## Psme2, Proteasome activator complex subunit 2 in Rattus norvegicus

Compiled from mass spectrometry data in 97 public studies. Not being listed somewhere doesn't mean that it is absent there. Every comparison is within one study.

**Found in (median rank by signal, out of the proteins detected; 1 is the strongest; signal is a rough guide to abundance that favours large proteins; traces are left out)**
cultured neuronal cells | #180 of 6300 (1 study)
primary hepatocytes | #130 of 2200 (1 study)
lung | #410 of 5100 (3 studies, 260 to 460)
spleen | #320 of 2600 (1 study)
NR8383 cells | #400 of 3700 (2 studies, 380 to 420)
thymus | #420 of 3800 (1 study)
cochlea | #320 of 2000 (1 study)
ovary | #370 of 2400 (1 study)
glomerulus | #600 of 6200 (1 study)
PC12 cells | #490 of 3600 (3 studies, 240 to 500)
kidney tubules | #820 of 5900 (1 study)
neurointermediate lobe of pituitary | #920 of 7400 (2 studies, 780 to 1100)
primitive heart tube | #970 of 7100 (1 study)
liver | #680 of 3300 (13 studies, middle half 570 to 870)
C6 cells | #390 of 1100 (2 studies, 290 to 490)
cardiomyocytes | #710 of 3500 (4 studies, 580 to 1800)
left ventricle | #880 of 5400 (1 study)
right ventricle | #680 of 3200 (2 studies, 660 to 700)
NR8383 macrophages | #450 of 1300 (1 study)
left atrium | #930 of 5600 (1 study)
astrocytes | #640 of 2200 (2 studies, 300 to 990)
right atrium | #1000 of 5700 (1 study)
INS-1E cells | #1100 of 6300 (2 studies, 850 to 1300)
skeletal muscle | #710 of 2600 (2 studies, 570 to 850)
kidney | #900 of 4000 (6 studies, 680 to 1100)
Sertoli cells | #950 of 4400 (1 study)
cardiac fibroblasts | #800 of 2800 (1 study)
INS-1 832/13 cells | #960 of 3200 (1 study)
testis | #970 of 3000 (4 studies, 750 to 1600)
prostate | #1100 of 3900 (1 study)
heart primordium | #1500 of 7200 (1 study)
liver microtissues | #550 of 880 (1 study)
spinal cord | #1400 of 5500 (4 studies, 860 to 1800)
heart | #880 of 2100 (13 studies, middle half 740 to 1200)
colon | #830 of 1800 (1 study)
atrial cardiomyocytes | #1300 of 4400 (1 study)
heart left ventricle | #1200 of 3300 (4 studies, 640 to 1800)
cardiomyocyte-neuron co-culture | #1000 of 2500 (1 study)
lateral septum | #1300 of 3800 (1 study)
bone marrow mesenchymal stromal cells | #2100 of 7300 (1 study)
INS-1 cells | #1700 of 5000 (1 study)
oligodendrocyte precursor cells | #1500 of 3400 (1 study)
muscle | #1000 of 1400 (1 study)
heart ventricle | #1300 of 2100 (1 study)
RCS cells | #1600 of 3400 (1 study)
brain | #1600 of 3400 (6 studies, 920 to 1900)
trigeminal ganglion | #2000 of 4800 (1 study)
R28 cells | #2000 of 4200 (1 study)
spermatids | #2100 of 4200 (1 study)
submandibular gland | #2200 of 4700 (1 study)
cortical neurons | #2300 of 4700 (1 study)
spermatocytes | #2200 of 4300 (1 study)
frontal cortex | #2700 of 5800 (2 studies, 1800 to 3700)
medial amygdala | #2600 of 4500 (1 study)
cerebellum molecular layer | #2700 of 5100 (1 study)
neocortex | #2200 of 3300 (1 study)
cerebellar white matter | #2700 of 4900 (1 study)
hippocampus | #2800 of 4800 (7 studies, 1900 to 3500)
nucleus accumbens | #3200 of 5900 (2 studies, 2500 to 4000)
medial prefrontal cortex | #2900 of 4500 (1 study)
cerebral cortex | #2700 of 3900 (1 study)

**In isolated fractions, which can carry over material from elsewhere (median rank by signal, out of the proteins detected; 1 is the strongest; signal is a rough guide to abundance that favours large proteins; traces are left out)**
primary hepatocytes, culture medium | #110 of 720 (1 study)
NR8383 cells, culture medium | #200 of 780 (1 study)
PC12 cells, culture medium | #350 of 1900 (1 study)
INS-1E cells, cytoplasm | #720 of 6800 (1 study)
cultured neuronal cells, culture medium | #580 of 2900 (1 study)
brain, synaptic vesicles | #800 of 3200 (1 study)
liver, microsomes | #1300 of 5400 (1 study)

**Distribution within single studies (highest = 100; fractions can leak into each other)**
lung 100, spleen 75, liver 59, skeletal muscle 38, down to brain 10
lung 100, kidney 56, skeletal muscle 50, testis 24
fractions of INS-1E cells: cytoplasm 100, whole 39, membranes 2, nucleus 1

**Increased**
right cerebral cortex of adult rats | MCAO with 7 days reperfusion vs sham | 2.2-fold (n=4)
right cerebral cortex of adult rats | MCAO with 14 days reperfusion vs sham | 2.7-fold (n=4)
hippocampus of young (1.5-month-old) male rats | NHE6 knockout vs wild type | 1.3-fold (n=7)
hippocampus of 8.5-month-old male rats | NHE6 knockout vs wild type | 1.5-fold (n=7)
rat INS-1E insulinoma cells | thapsigargin 200 nM (24 h) vs untreated | 2-fold (n=2)
rat PC12 cells (total cell lysate) | ATG5 knockout vs wild type | 2.1-fold (n=3)

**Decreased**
membrane-enriched fraction of rat L6 myoblast cell line differentiated into myotubes | 7-day myotubes vs undifferentiated myoblasts | 1.3-fold (n=3)
liver of male Sprague-Dawley rats | pork protein diet vs casein diet | 5.2-fold (n=10)

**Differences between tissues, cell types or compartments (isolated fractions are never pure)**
Rattus norvegicus | brain vs liver | 2.9-fold lower (n=3)
femoral bone tissue of rats | defect callus with scaffold vs contralateral bone, diabetic rats, 21 days | 1.3-fold lower (n=4)
Rattus norvegicus INS-1E cells | cytoplasm vs total lysate | 2-fold higher (n=3)
Rattus norvegicus INS-1E cells | membrane fraction vs total lysate | 25-fold lower (n=3)
Rattus norvegicus INS-1E cells | nucleus vs total lysate | 33-fold lower (n=3)
Rattus norvegicus | kidney vs lung | 2.4-fold lower (n=8, technical repeats)
Rattus norvegicus | liver vs brain | 5.6-fold higher (n=8, technical repeats)
Rattus norvegicus | lung vs kidney | 1.7-fold higher (n=4)
Rattus norvegicus | skeletal muscle vs liver, both fresh frozen | 4.8-fold lower (n=4)
heart tissue of rats | right atrium vs right ventricle | 1.7-fold lower (n=3)
Rattus norvegicus | testis vs liver, both fresh frozen | 3.4-fold lower (n=4)
Rattus norvegicus | testis vs kidney | 2.3-fold lower (n=4)